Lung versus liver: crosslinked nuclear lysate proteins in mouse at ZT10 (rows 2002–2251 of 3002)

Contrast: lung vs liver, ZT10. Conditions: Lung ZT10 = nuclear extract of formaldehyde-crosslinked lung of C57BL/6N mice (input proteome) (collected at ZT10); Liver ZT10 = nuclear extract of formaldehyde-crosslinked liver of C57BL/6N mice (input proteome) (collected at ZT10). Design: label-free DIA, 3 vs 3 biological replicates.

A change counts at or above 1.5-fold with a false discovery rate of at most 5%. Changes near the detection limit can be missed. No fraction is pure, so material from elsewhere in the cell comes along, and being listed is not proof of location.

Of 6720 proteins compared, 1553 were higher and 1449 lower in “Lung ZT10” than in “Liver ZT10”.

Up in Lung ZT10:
Symbol	Name	Fold
Adamts17	Isoform of E9Q4D1, A disintegrin-like and metallopeptidase (reprolysin type) with thrombospondin type 1 motif, 17	3.5×
Arhgef6	Rho guanine nucleotide exchange factor 6	3.5×
Q8C3W1	Uncharacterized protein C1orf198 homolog	3.5×
Samhd1	Deoxynucleoside triphosphate triphosphohydrolase SAMHD1	3.5×
S100a13	Protein S100-A13	3.5×
Slc3a2	Amino acid transporter heavy chain SLC3A2	3.5×
Rtn4	Reticulon-4	3.5×
Plekhg1	Pleckstrin homology domain containing, family G (with RhoGef domain) member 1	3.5×
Calm3	Calmodulin-3	3.5×
Prkci	Protein kinase C iota type	3.5×
Clip1	CAP-Gly domain-containing linker protein 1	3.5×
Farp1	FERM, ARHGEF and pleckstrin domain-containing protein 1	3.4×
Tp53bp2	Apoptosis-stimulating of p53 protein 2	3.4×
Rhoc	Rho-related GTP-binding protein RhoC	3.4×
Snap23	Synaptosomal-associated protein 23	3.4×
Epb41l1	Band 4.1-like protein 1	3.4×
Tnik	Traf2 and NCK-interacting protein kinase	3.4×
Wasf2	Actin-binding protein WASF2	3.4×
Actbl2	Beta-actin-like protein 2	3.4×
Daam1	Disheveled-associated activator of morphogenesis 1	3.4×
Ckb	Creatine kinase B-type	3.4×
Ocln	Occludin	3.4×
P3h3	Prolyl 3-hydroxylase 3	3.4×
Anks1a	Ankyrin repeat and SAM domain-containing protein 1A	3.4×
Arhgef18	Rho guanine nucleotide exchange factor 18	3.4×
Fabp3	Fatty acid-binding protein, heart	3.4×
Map1s	Microtubule-associated protein 1S	3.4×
Abracl	Costars family protein ABRACL	3.4×
Rai14	Ankycorbin	3.4×
Tpgs1	Tubulin polyglutamylase complex subunit 1	3.4×
Cnst	Consortin	3.4×
Tom1l2	TOM1-like protein 2	3.4×
Inpp5d	Phosphatidylinositol 3,4,5-trisphosphate 5-phosphatase 1	3.3×
Lmcd1	LIM and cysteine-rich domains protein 1	3.3×
Pycard	Apoptosis-associated speck-like protein containing a CARD	3.3×
Gng12	Guanine nucleotide-binding protein G(I)/G(S)/G(O) subunit gamma-12	3.3×
Tmpo	Lamina-associated polypeptide 2, isoforms beta/delta/epsilon/gamma	3.3×
Rab27a	Ras-related protein Rab-27A	3.3×
Stxbp2	Syntaxin-binding protein 2	3.3×
Stmn1	Stathmin	3.3×
Svil	Supervillin	3.3×
Agps	Alkyldihydroxyacetonephosphate synthase, peroxisomal	3.3×
Tuba8	Tubulin alpha-8 chain	3.3×
Pdcd10	Programmed cell death protein 10	3.3×
Chst14	Carbohydrate sulfotransferase 14	3.3×
Col5a2	Collagen alpha-2(V) chain	3.3×
Skt	Sickle tail protein	3.3×
Gmpr	GMP reductase 1	3.3×
Rp2	Protein XRP2	3.3×
Abi1	Abl interactor 1	3.3×
Pip5k1c	Phosphatidylinositol 4-phosphate 5-kinase type-1 gamma	3.3×
Erbin	Erbin	3.3×
Rab11fip2	Rab11 family-interacting protein 2	3.2×
Serpina1c	Alpha-1-antitrypsin 1-3	3.2×
Slc12a4	Solute carrier family 12 member 4	3.2×
Capns1	Calpain small subunit 1	3.2×
Eml2	Echinoderm microtubule-associated protein-like 2	3.2×
Rps6ka3	Ribosomal protein S6 kinase alpha-3	3.2×
Rap2a	Ras-related protein Rap-2a	3.2×
Gsk3b	Glycogen synthase kinase-3 beta	3.2×
Ank3	Ankyrin-3	3.2×
Dgkz	Diacylglycerol kinase zeta	3.2×
Pofut2	GDP-fucose protein O-fucosyltransferase 2	3.2×
Mink1	Misshapen-like kinase 1	3.2×
Rassf8	Ras association domain-containing protein 8	3.2×
Mettl7a1	Methyltransferase like 7A1	3.2×
Dock9	Dedicator of cytokinesis protein 9	3.2×
Dctn1	Dynactin subunit 1	3.2×
Dcp1a	mRNA-decapping enzyme 1A	3.2×
Selenoh	Selenoprotein H	3.2×
Phc2	Polyhomeotic-like protein 2	3.1×
Septin2	Septin-2	3.1×
Dock4	Dedicator of cytokinesis protein 4	3.1×
H2-D1	H-2 class I histocompatibility antigen, D-B alpha chain	3.1×
Yap1	Transcriptional coactivator YAP1	3.1×
Scarf1	Scavenger receptor class F member 1	3.1×
Dlgap4	Disks large-associated protein 4	3.1×
Brk1	Protein BRICK1	3.1×
Sp3	Transcription factor Sp3	3.1×
Ctnna1	Catenin alpha-1	3.1×
Gnas	Guanine nucleotide-binding protein G(s) subunit alpha isoforms short	3.1×
Abcb1a	ATP-dependent translocase ABCB1	3.1×
Rac1	Ras-related C3 botulinum toxin substrate 1	3.1×
Lbr	Delta(14)-sterol reductase LBR	3.1×
Llgl2	LLGL scribble cell polarity complex component 2	3.1×
Hspa1b	Heat shock 70 kDa protein 1B	3.1×
Map4k2	Mitogen-activated protein kinase kinase kinase kinase 2	3.1×
Iqsec1	IQ motif and SEC7 domain-containing protein 1	3.1×
Cpne1	Copine-1	3.1×
Fmnl2	Formin-like protein 2	3.1×
Nutf2	Nuclear transport factor 2	3.1×
Aak1	AP2-associated protein kinase 1	3.1×
Tspan9	Tetraspanin-9	3.1×
Dync1i2	Cytoplasmic dynein 1 intermediate chain 2	3.1×
Arhgap29	Rho GTPase-activating protein 29	3.1×
Nde1	Nuclear distribution protein nudE homolog 1	3.1×
Lmtk2	Serine/threonine-protein kinase LMTK2	3×
Ap3s2	AP-3 complex subunit sigma-2	3×
Serpinf2	Alpha-2-antiplasmin	3×
Tnnt3	Troponin T, fast skeletal muscle	3×
Ptpra	Receptor-type tyrosine-protein phosphatase alpha	3×
Evl	Ena/VASP-like protein	3×
Actr1b	Beta-centractin	3×
Anxa11	Annexin A11	3×
Mthfd1l	Monofunctional C1-tetrahydrofolate synthase, mitochondrial	3×
Ptpn12	Tyrosine-protein phosphatase non-receptor type 12	3×
Lcp1	Plastin-2	3×
Prkar2a	cAMP-dependent protein kinase type II-alpha regulatory subunit	3×
Lgals3bp	Galectin-3-binding protein	3×
Mterf3	Transcription termination factor 3, mitochondrial	3×
Plod3	Multifunctional procollagen lysine hydroxylase and glycosyltransferase LH3	3×
Cald1	Caldesmon 1	3×
Gimap8	GTPase IMAP family member 8	3×
Vamp8	Vesicle-associated membrane protein 8	3×
Ctnnd1	Catenin delta-1	3×
Sms	Spermine synthase	3×
Sh3bgrl	Adapter Sh3bgrl	3×
Dctn2	Dynactin subunit 2	3×
Nras	GTPase NRas	3×
Clasp1	CLIP-associating protein 1	3×
Cdc42	Cell division control protein 42 homolog	3×
Agfg1	Arf-GAP domain and FG repeat-containing protein 1	3×
Myef2	Myelin expression factor 2	3×
Lmna	Prelamin-A/C	3×
H1-2	Histone H1.2	3×

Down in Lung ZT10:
Gene	Protein name	Fold
Rufy3	Protein RUFY3	3.3×
Lman1	Protein ERGIC-53	3.3×
Arfgap2	ADP-ribosylation factor GTPase-activating protein 2	3.3×
Ngef	Ephexin-1	3.2×
Usp10	Ubiquitin carboxyl-terminal hydrolase 10	3.2×
Snd1	Staphylococcal nuclease domain-containing protein 1	3.2×
Abhd11	sn-1-specific diacylglycerol lipase ABHD11	3.2×
Habp4	Intracellular hyaluronan-binding protein 4	3.2×
Spr	Sepiapterin reductase	3.2×
Rpl17	Large ribosomal subunit protein uL22	3.2×
Aldh2	Aldehyde dehydrogenase, mitochondrial	3.2×
Coq7	NADPH-dependent 3-demethoxyubiquinone 3-hydroxylase, mitochondrial	3.2×
Rmdn2	Regulator of microtubule dynamics protein 2	3.2×
Rbp4	Retinol-binding protein 4	3.2×
Mrps22	Small ribosomal subunit protein mS22	3.2×
Arhgef25	Rho guanine nucleotide exchange factor 25	3.2×
Kif21a	Kinesin-like protein KIF21A	3.2×
Gstp1	Glutathione S-transferase P 1	3.2×
Cox6c	Cytochrome c oxidase subunit 6C	3.2×
Ogfod2	2-oxoglutarate and iron-dependent oxygenase domain-containing protein 2	3.2×
Nubp2	Cytosolic Fe-S cluster assembly factor NUBP2	3.2×
Mogs	Mannosyl-oligosaccharide glucosidase	3.2×
Phb1	Prohibitin 1	3.2×
Nol11	Nucleolar protein 11	3.2×
Gclc	Glutamate--cysteine ligase catalytic subunit	3.2×
Mrpl30	Large ribosomal subunit protein uL30m	3.2×
Naglu	Alpha-N-acetylglucosaminidase	3.2×
Pex14	Peroxisomal membrane protein PEX14	3.2×
Fbxo3	F-box only protein 3	3.2×
Srp19	Isoform of Q9D7A6, Signal recognition particle 19 kDa protein	3.2×
Fkbp11	Peptidyl-prolyl cis-trans isomerase FKBP11	3.2×
Gapdh	Glyceraldehyde-3-phosphate dehydrogenase	3.2×
Sars2	Serine--tRNA ligase, mitochondrial	3.2×
Pde2a	cGMP-dependent 3',5'-cyclic phosphodiesterase	3.2×
Mrpl57	Large ribosomal subunit protein mL63	3.2×
Miga2	Mitoguardin 2	3.2×
Pex11b	Peroxisomal membrane protein 11B	3.2×
Rpl23a	Large ribosomal subunit protein uL23	3.1×
Ndufaf2	NADH dehydrogenase [ubiquinone] 1 alpha subcomplex assembly factor 2	3.1×
Ppm1a	Protein phosphatase 1A	3.1×
Atp5a1	Isoform of Q03265, ATP synthase subunit alpha	3.1×
Txndc15	Thioredoxin domain-containing protein 15	3.1×
Grb7	Growth factor receptor-bound protein 7	3.1×
Phb2	Prohibitin-2	3.1×
Rpl11	Large ribosomal subunit protein uL5	3.1×
Atxn2	Ataxin-2	3.1×
Cacul1	CDK2-associated and cullin domain-containing protein 1	3.1×
Maip1	m-AAA protease-interacting protein 1, mitochondrial	3.1×
Sirt5	NAD-dependent protein deacylase sirtuin-5, mitochondrial	3.1×
Atp5mk	ATP synthase F(0) complex subunit k, mitochondrial	3.1×
Pam16	Mitochondrial import inner membrane translocase subunit TIM16	3.1×
Dusp12	Dual specificity protein phosphatase 12	3.1×
Timm9	Mitochondrial import inner membrane translocase subunit Tim9	3.1×
Herpud1	Homocysteine-responsive endoplasmic reticulum-resident ubiquitin-like domain member 1 protein	3.1×
Ndufa6	NADH dehydrogenase [ubiquinone] 1 alpha subcomplex subunit 6	3.1×
Hbs1l	HBS1-like protein	3.1×
Rpl24	Large ribosomal subunit protein eL24	3×
Sco2	Protein SCO2 homolog, mitochondrial	3×
Itprid2	Protein ITPRID2	3×
Fau	Ubiquitin-like FUBI-ribosomal protein eS30 fusion protein	3×
Zc3h8	Zinc finger CCCH domain-containing protein 8	3×
Tars1	Threonine--tRNA ligase 1, cytoplasmic	3×
Rpl19	Large ribosomal subunit protein eL19	3×
Cox7b	Cytochrome c oxidase subunit 7B, mitochondrial	3×
Atp5f1a	ATP synthase F(1) complex subunit alpha, mitochondrial	3×
Ndufa2	NADH dehydrogenase [ubiquinone] 1 alpha subcomplex subunit 2	3×
Mrpl28	Large ribosomal subunit protein bL28m	3×
Mrps23	Small ribosomal subunit protein mS23	3×
Atp5me	ATP synthase F(0) complex subunit e, mitochondrial	3×
Arsb	Arylsulfatase B	3×
Abtb2	Ankyrin repeat and BTB/POZ domain-containing protein 2	3×
Rdh10	Retinol dehydrogenase 10	3×
Mrpl12	Large ribosomal subunit protein bL12m	3×
Mrpl44	Large ribosomal subunit protein mL44	3×
Cox6b1	Cytochrome c oxidase subunit 6B1	3×
Rps20	Small ribosomal subunit protein uS10	3×
Fgd6	FYVE, RhoGEF and PH domain-containing protein 6	3×
Hax1	HCLS1-associated protein X-1	3×
Uqcrb	Cytochrome b-c1 complex subunit 7	3×
Atp5pd	ATP synthase peripheral stalk subunit d, mitochondrial	3×
Atad1	Outer mitochondrial transmembrane helix translocase	3×
Atp5po	ATP synthase peripheral stalk subunit OSCP, mitochondrial	3×
Prdx3	Thioredoxin-dependent peroxide reductase, mitochondrial	3×
Memo1	Protein MEMO1	3×
Nnt	NAD(P) transhydrogenase, mitochondrial	3×
Timm10	Mitochondrial import inner membrane translocase subunit Tim10	3×
Ndufa13	NADH dehydrogenase [ubiquinone] 1 alpha subcomplex subunit 13	3×
Rps4x	Small ribosomal subunit protein eS4	3×
Lias	Lipoyl synthase, mitochondrial	3×
Ppm1k	Protein phosphatase Mn(2+)-dependent 1K	2.9×
Rps14	Small ribosomal subunit protein uS11	2.9×
Osbpl1a	Oxysterol-binding protein-related protein 1	2.9×
Spg7	Mitochondrial inner membrane m-AAA protease component paraplegin	2.9×
Mrpl41	Large ribosomal subunit protein mL41	2.9×
Mmaa	Methylmalonic aciduria type A homolog, mitochondrial	2.9×
Pdk2	[Pyruvate dehydrogenase (acetyl-transferring)] kinase isozyme 2, mitochondrial	2.9×
Afg3l1	Mitochondrial inner membrane m-AAA protease component AFG3L1	2.9×
Farsa	Phenylalanine--tRNA ligase alpha subunit	2.9×
Macrod1	ADP-ribose glycohydrolase MACROD1	2.9×
Bltp3a	UHRF1 (ICBP90) binding protein 1	2.9×
Eef1e1	Eukaryotic translation elongation factor 1 epsilon-1	2.9×
Mtss1	Protein MTSS 1	2.9×
Rdh13	Retinol dehydrogenase 13	2.9×
Mrpl40	Large ribosomal subunit protein mL40	2.9×
Cntnap4	Contactin-associated protein-like 4	2.9×
Ksr1	Kinase suppressor of Ras 1	2.9×
Mib1	E3 ubiquitin-protein ligase MIB1	2.9×
Txnrd2	Thioredoxin reductase 2, mitochondrial	2.9×
Srp72	Signal recognition particle subunit SRP72	2.9×
Rps13	Small ribosomal subunit protein uS15	2.9×
Masp1	Mannan-binding lectin serine protease 1	2.9×
Uqcrc1	Cytochrome b-c1 complex subunit 1, mitochondrial	2.9×
Rps3a	Small ribosomal subunit protein eS1	2.9×
Ssr1	Translocon-associated protein subunit alpha	2.8×
Lsg1	Large subunit GTPase 1 homolog	2.8×
Dld	Dihydrolipoyl dehydrogenase, mitochondrial	2.8×
Srp54	Signal recognition particle subunit SRP54	2.8×
Plpbp	Pyridoxal phosphate homeostasis protein	2.8×
Mrpl24	Large ribosomal subunit protein uL24m	2.8×
Clpp	ATP-dependent Clp protease proteolytic subunit, mitochondrial	2.8×
Lad1	Ladinin-1	2.8×
Ecsit	Evolutionarily conserved signaling intermediate in Toll pathway, mitochondrial	2.8×
Ndufs2	NADH dehydrogenase [ubiquinone] iron-sulfur protein 2, mitochondrial	2.8×
Rps15	Small ribosomal subunit protein uS19	2.8×
Mtif3	Translation initiation factor IF-3, mitochondrial	2.8×